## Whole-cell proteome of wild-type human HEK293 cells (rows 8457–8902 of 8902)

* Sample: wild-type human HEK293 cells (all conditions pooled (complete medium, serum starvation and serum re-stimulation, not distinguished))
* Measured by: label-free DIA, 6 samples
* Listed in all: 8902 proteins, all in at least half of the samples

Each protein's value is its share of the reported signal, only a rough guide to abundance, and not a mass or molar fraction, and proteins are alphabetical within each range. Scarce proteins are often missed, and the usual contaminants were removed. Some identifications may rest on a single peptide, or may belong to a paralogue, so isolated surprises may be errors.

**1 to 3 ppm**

* ABCB4
* ABCB9
* ABITRAM
* ACOT2
* ACSM3
* ADGRE2
* ADPRM
* AEN
* AFAP1L1
* AFF3
* AHI1
* AKR1C2
* AKR1C3
* ALDH1A1
* ALDH1L2
* AMN1
* ANAPC11
* ANKRD44
* ARAP2
* AREL1
* ARHGEF37
* ARMC7
* ARRDC3
* ARV1
* ATG14
* ATP13A5
* ATP5MC2
* ATP5MC3
* B4GALT2
* BBS9
* BDP1
* BET1L
* BGN
* BMP4
* BNIP3
* BNIP3L
* BORA
* BRF1
* BTG3
* BTN3A2
* C11orf52
* C1QL1
* C4orf46
* CA11
* CAPRIN2
* CCDC102A
* CCDC82
* CCM2
* CCSER2
* CCT6B
* CDA
* CDC42EP3
* CDC42SE2
* CDKN3
* CEP112
* CEP170B
* CEP83
* CERCAM
* CGRRF1
* CHFR
* CLMP
* CLOCK
* CNIH4
* CNMD
* CNNM1
* COL5A1
* COL6A5
* COQ2
* CPAP
* CR2
* CRELD1
* CRIP2
* CRY1
* CUL9
* CYP4F22
* DAZAP2
* DCAF4
* DDX11
* DENND5B
* DERL2
* DGKQ
* DISC1
* DIXDC1
* DLL4
* DNA2
* DNAJC18
* DNAJC24
* DPAGT1
* DPY19L3
* DTX2
* DVL1
* EBAG9
* EDARADD
* EEIG2
* EFEMP1
* EGFLAM
* EIF4E3
* ELOVL6
* EMILIN3
* ENTPD4
* EPB41L4A
* EPOR
* ERCC8
* ERVMER34-1
* EZH1
* FAAH2
* FAM110C
* FAM193A
* FAM193B
* FAM200C
* FAM219A
* FAM53C
* FANCB
* FANCG
* FAT3
* FBH1
* FBXO4
* FCSK
* FEM1A
* FHIP2B
* FMO4
* FOLH1
* FOXL2
* FUT4
* GADD45B
* GALNT14
* GALNT6
* GAS2L3
* GAS8
* GATA3
* GCHFR
* GGACT
* GLI2
* GRIA2
* GXYLT2
* GZF1
* HES4
* HMGCR
* HOOK2
* HOXA3/HOXB3/HOXD3
* HOXA5
* HOXC10
* HOXC11/HOXD11
* HPCAL4
* HYAL2
* ID1
* IFFO2
* IGF1
* INPP5B
* IPP
* ITGB1BP1
* ITPKC
* KCNK1
* KCTD21
* KCTD7
* KIF13A
* KLHDC10
* LCA5
* LIAS
* LIMD2
* LIPT1
* LMO4
* LOX
* LRRC20
* LRRC28
* LRRC58
* LTBP3
* LTBP4
* LYPD1
* MAF1
* MAP2K5
* MAP3K15
* MAST3
* MASTL
* MBD5
* MCPH1
* METAP1D
* MEX3B
* MFAP2
* MFSD14A
* MFSD14B
* MFSD4B
* MID1IP1
* MID2
* MLLT10
* MLX
* MLXIP
* MMAA
* MMP24OS
* MPHOSPH9
* MSRB3
* MT1X
* MYO5C
* N4BP3
* NAV1
* NAV2
* NBEA
* NBPF19/NBPF26/NBPF20/…
* NCOA1
* NDEL1
* NDST2
* NMI
* NOL4L
* NOS2
* NR2E1
* NYNRIN
* OCC1
* ORMDL3
* OXLD1
* PACSIN1
* PALB2
* PAX2
* PBLD
* PCBD2
* PCDH20
* PCED1A
* PCK1
* PCNX1
* PDE4D
* PDGFRL
* PER1
* PEX2
* PHOSPHO2
* PIGBOS1
* PIGP
* PKD2
* PLA2G2D
* PLAUR
* PLCL1
* PLXNA3
* PMS2P11
* POC5
* POLM
* POLR3GL
* PPL
* PPP1R12B
* PPP1R15B
* PPP1R16A
* PPP1R37
* PRKAB2
* PRR5
* PRSS8
* PRUNE2
* PTPN12
* PUSL1
* PXMP4
* R3HDM2
* RAB36
* RAPGEF1
* RASEF
* RASSF1
* RBAK
* RBL1
* RECK
* RESF1
* RGS16
* RIC1
* RMDN2
* RNF146
* RNF170
* RNFT2
* RPGR
* RTL8A
* RTN4R
* SALL4
* SCIN
* SERPINB7
* SERPINE2
* SETD1B
* SETD5
* SGO2
* SHARPIN
* SHQ1
* SIAE
* SLC1A1
* SLC25A25
* SLC25A38
* SLC25A40
* SLC29A2
* SLC31A1
* SLC35B1
* SLC38A10
* SLC41A2
* SLC4A4
* SLC9B2
* SLF1
* SMAD9
* SMUG1
* SMYD2
* SNAP91
* SNAPC2
* SNCG
* SNX16
* SNX22
* SOWAHC
* SPATA24
* SPON1
* SPRING1
* SPRTN
* SPRY1
* SPTBN4
* SSBP2
* STK17B
* STK32C
* STRADA
* SUCO
* SULT1C4
* SVBP
* SYN2
* SYT2
* SZT2
* TAB3
* TAF4B
* TBKBP1
* TCEAL5/TCEAL3
* TCF3
* TCHP
* TFEB
* THAP4
* TIGD5
* TLCD2
* TM2D2
* TMEM120A
* TMEM184B
* TMEM186
* TMEM219
* TMEM39A
* TMEM51
* TMEM62
* TNFRSF11A
* TNFRSF19
* TNIP2
* TPCN1
* TRIM35
* TRIM36
* TRIM37
* TRMT12
* TSHZ3
* TSPAN7
* TSTD2
* TTC3
* TTC32
* TTC9
* TUBD1
* TUSC1
* TYMP
* UBE2E3
* UBXN2B
* UHMK1
* UMAD1
* UNC13B
* UNC79
* UNKL
* USP12
* USP2
* USP30
* VAMP1
* VIPR1
* VPS54
* VWA1
* WDR53
* YY1AP1
* ZBTB1
* ZBTB17
* ZBTB22
* ZBTB5
* ZC3H3
* ZFAND5
* ZFP36
* ZFYVE27
* ZMYM6
* ZNF142
* ZNF180
* ZNF185
* ZNF250
* ZNF274
* ZNF345
* ZNF35
* ZNF398
* ZNF414
* ZNF420
* ZNF485
* ZNF496
* ZNF511
* ZNF512B
* ZNF521
* ZNF653
* ZNF711
* ZNF780A
* ZNF865
* ZRANB1
* ZSCAN12
* ZSWIM6
* ZUP1

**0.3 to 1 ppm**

* AADAT
* AMOTL2
* B4GALNT3
* B4GALNT4
* BEX3
* C1QB
* CNTFR
* CTSO
* DCHS1
* ELOF1
* FAM222B
* FBXL17
* FERMT1
* GPR155
* GRAMD2A
* HMGN4
* KDELR2
* KIF4B
* LATS2
* LCORL
* MARCHF8
* MIPOL1
* MSTN
* MT-CO3
* PMEL
* PPARD
* PRKCE
* REEP1
* SENP8
* SH3RF3
* SLC25A2
* SLC27A1
* SLC2A4
* STARD4
* TGFBI
* TIGD7
* TRAF3
* TTC39B
* VSIG10L
* WASH6P
* ZBTB48
* ZDHHC8
* ZNF12
* ZNF3
* ZNF302
* ZNF417
* ZSCAN29

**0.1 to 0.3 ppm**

* EEF1AKMT2
* FOSL2
* LPAR3
* SLC17A4
* TM7SF3